## PC 32:3

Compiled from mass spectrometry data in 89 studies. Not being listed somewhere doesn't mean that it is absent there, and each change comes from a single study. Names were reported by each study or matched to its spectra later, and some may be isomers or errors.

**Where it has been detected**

• blood plasma (Homo sapiens)	11 studies
• liver (Mus musculus)	10 studies
• blood serum (Homo sapiens)	9 studies
• blood plasma (Mus musculus)	4 studies
• kidney (Mus musculus)	3 studies
• skeletal muscle (Mus musculus)	3 studies
• sciatic nerve (Mus musculus)	3 studies
• cerebral cortex (Mus musculus)	3 studies
• blood serum (Rattus norvegicus)	3 studies
• blood plasma (Rattus norvegicus)	3 studies
• head (Drosophila melanogaster)	2 studies
• Huh-7 Lok cells (Homo sapiens)	2 studies
• retina (Mus musculus)	2 studies
• basal ganglia (Mus musculus)	2 studies
• cerebellum (Mus musculus)	2 studies
• hippocampus (Mus musculus)	2 studies
• hypothalamus (Mus musculus)	2 studies
• medulla (Mus musculus)	2 studies
• midbrain (Mus musculus)	2 studies
• olfactory bulb (Mus musculus)	2 studies
• pons (Mus musculus)	2 studies
• thalamus (Mus musculus)	2 studies
• lung airways (Mus musculus)	2 studies
• heart (Mus musculus)	2 studies
• lung (Mus musculus)	2 studies
• liver (Rattus norvegicus)	2 studies
• eggs (Aedes albopictus)	1 study
• aerial parts (Arabidopsis thaliana)	1 study
• blood plasma (Bos taurus)	1 study
• follicular fluid (Bos taurus)	1 study
• blood serum (Bos taurus)	1 study
• duodenum (Canis lupus familiaris)	1 study
• ileum (Canis lupus familiaris)	1 study
• blood plasma (Canis lupus familiaris)	1 study
• skeletal muscle (Danio rerio)	1 study
• fruit (Fragaria x ananassa)	1 study
• HEK293 cells (Homo sapiens)	1 study
• MDA-MB-468 cells (Homo sapiens)	1 study
• SKOV3IP1 cells (Homo sapiens)	1 study
• urine (Homo sapiens)	1 study
• bronchoalveolar lavage fluid (Homo sapiens)	1 study
• Huh7 cells (Homo sapiens)	1 study
• skeletal muscle (Homo sapiens)	1 study
• muscle (Homo sapiens)	1 study
• iPSC-derived cardiomyocytes (Homo sapiens)	1 study
• BT-549 cells (Homo sapiens)	1 study
• jejunum lumen (Homo sapiens)	1 study
• melanoma xenograft tumor (Homo sapiens with Mus musculus)	1 study
• prostate (Homo sapiens)	1 study
• induced pluripotent stem cells (Homo sapiens)	1 study
• pluripotent stem cells (Homo sapiens)	1 study
• definitive endoderm (Homo sapiens)	1 study
• anterior foregut endoderm (Homo sapiens)	1 study
• lung progenitor cells (Homo sapiens)	1 study
• hepatocytes (Homo sapiens)	1 study
• umbilical cord blood plasma (Homo sapiens)	1 study
• cord blood plasma (Homo sapiens)	1 study
• A375 cells (Homo sapiens)	1 study
• MIA PaCa-2 cells (Homo sapiens)	1 study
• blood (Homo sapiens)	1 study
• white adipose tissue (Homo sapiens)	1 study
• C2C12 cells (Mus musculus)	1 study
• adrenal gland (Mus musculus)	1 study
• brown adipose tissue (Mus musculus)	1 study
• blood serum (Mus musculus)	1 study
• dorsal root ganglion (Mus musculus)	1 study
• epididymal adipose tissue (Mus musculus)	1 study
• ear skin (Mus musculus)	1 study
• CH12 cells (Mus musculus)	1 study
• lung (Mus musculus with Mycobacterium tuberculosis)	1 study
• mPDAC1 cells (Mus musculus)	1 study
• pancreatic cancer cells (Mus musculus)	1 study
• brain (Mus musculus)	1 study
• leaf (Ocimum basilicum)	1 study
• blood serum (Oncorhynchus mykiss)	1 study
• aerial parts (Oryza sativa)	1 study
• supraspinatus muscle (Rattus norvegicus)	1 study
• distal colon (Rattus norvegicus)	1 study
• kidney (Rattus norvegicus)	1 study
• lung (Rattus norvegicus)	1 study
• fruit (Solanum lycopersicum)	1 study
• aerial parts (Solanum melongena)	1 study
• cultured cells (Trypanosoma brucei brucei)	1 study

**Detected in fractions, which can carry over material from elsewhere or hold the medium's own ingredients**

• culture medium (Cricetulus griseus)	1 study
• endometrial mesenchymal stem cells, culture medium (Homo sapiens)	1 study
• skeletal muscle, mitochondria (Mus musculus)	1 study

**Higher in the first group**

• diet-induced obesity vs lean, in blood plasma of male Wistar rats: 2.2-fold (n=4)
• long-chain triglyceride ketogenic diet vs control diet, in plasma of mice bearing A375 human melanoma xenografts: 1.8-fold (n=11)
• long-chain triglyceride ketogenic diet vs control diet, in plasma of mice bearing WM3000 human melanoma xenografts: 1.9-fold (n=12)
• LCT-MCT ketogenic diet vs control diet, in plasma of mice bearing WM3000 human melanoma xenografts: 1.7-fold (n=12)
• long-chain triglyceride ketogenic diet vs control diet, in plasma of mice bearing WM3311 human melanoma xenografts: 2.4-fold (n=10); this study has 3 more such comparisons
• lauric acid-rich diet vs normal chow, both with vehicle, in plasma of female mice with experimental autoimmune encephalomyelitis: 9.8-fold (n=9)
• trans vs cis unsaturated high-fat diet, in blood plasma of Ldlr-/- mice fed a high-fat diet enriched in trans unsaturated fatty acids vs blood plasma of Ldlr-/- mice fed a high-fat diet enriched in cis unsaturated fatty acids: 5.5-fold (n=10)
• diet-induced obesity vs lean, in blood serum of male Wistar rats: 2.2-fold (n=5)
• eleostearic acid (25 µM, 8 h) vs vehicle, both with non-targeting siRNA, in human BT-549 breast cancer cells: 18-fold (n=3)
• eleostearic acid (25 µM, 8 h) vs vehicle, both with ACSL1 siRNA, in human BT-549 breast cancer cells: 17-fold (n=3)
• high-fat diet vs control diet, at 24 weeks, in dorsal root ganglia of male C57BL/6 mice: 3.2-fold (n=10)
• infarct region 3 h after ischemia/reperfusion vs sham control, in left ventricle heart tissue of mice: 2-fold (n=6)
• infarct region 24 h after ischemia/reperfusion vs sham control, in left ventricle heart tissue of mice: 1.7-fold (n=6)
• infarct region 3 days after ischemia/reperfusion vs sham control, in left ventricle heart tissue of mice: 1.9-fold (n=6)
• border region 3 days after ischemia/reperfusion vs sham control, in left ventricle heart tissue of mice: 2-fold (n=6)
• 12 weeks after Mycobacterium tuberculosis infection vs uninfected, in lung of adult female BALB/c mice: 1.6-fold (n=5)
• house dust mite sensitization vs saline, filtered air, in microdissected lung airways of adult male BALB/c mice: 1.8-fold (n=8)
• alpha-eleostearic acid (50 uM, 24 h) vs vehicle, in RPMI, in mouse pancreatic ductal adenocarcinoma mPDAC1 cells cultured in RPMI: 41-fold (n=3)
• alpha-eleostearic acid (50 uM, 24 h) vs vehicle, in TIFM, in mouse pancreatic ductal adenocarcinoma mPDAC1 cells cultured in tumor interstitial fluid medium (TIFM): 250-fold (n=3)
• alpha-eleostearic acid (50 uM, 24 h) vs vehicle, in TIFM plus arginine, in mouse pancreatic ductal adenocarcinoma mPDAC1 cells cultured in TIFM supplemented with arginine (1.149 mM): 260-fold (n=3)
• tung oil-BSA vs fatty acid-free BSA, cells in RPMI, in mouse mPDAC1 pancreatic cancer cells cultured in RPMI: 15-fold (n=3)
• tung oil-BSA vs fatty acid-free BSA, cells in TIFM, in mouse mPDAC1 pancreatic cancer cells cultured in TIFM (tumor interstitial fluid medium): 68-fold (n=3)
• lipid-depleted vs lipid-replete serum, in TIFM + arginine, in KrasG12D; Trp53-null mouse pancreatic ductal adenocarcinoma cells (mPDAC1) cultured in TIFM supplemented with 1.149 mM arginine: 3.9-fold (n=3)

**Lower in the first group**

• 6 months vs baseline on the Ornish diet, in plasma of obese postmenopausal breast cancer survivors on the Ornish diet weight-loss program: 1.6-fold (n=10)
• 1 month vs baseline on the South Beach diet, in plasma of obese postmenopausal breast cancer survivors on the South Beach diet weight-loss program: 1.5-fold (n=10)
• high-fat diet vs low-fat control diet, before meal, in blood plasma of rats fed a high-fat diet vs blood plasma of rats fed a low-fat control diet: 3.5-fold (n=10)
• high-fat diet vs low-fat control diet, after meal, in blood plasma of rats fed a high-fat diet vs blood plasma of rats fed a low-fat control diet: 3.4-fold (n=10)
• MMV689028 (0.5 µM, 5 h) vs DMSO, in cultured bloodstream-form Trypanosoma brucei brucei strain 427 cells: 1.6-fold (n=4)
• fatty acid-enriched medium vs untreated, in cultured primary human hepatocytes: 3.4-fold (n=4)
• LPS (24 h) vs vehicle, in liver of pregnant mice at gestational day 17: 1.6-fold (n=7)

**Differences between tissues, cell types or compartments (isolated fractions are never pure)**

• cerebellum vs cerebral cortex, in brain regions of 92-week-old wild-type C57BL/6N mice: 1.7-fold lower (n=16)
• cord blood vs first trimester maternal plasma, in Homo sapiens: 2.8-fold lower (n=44)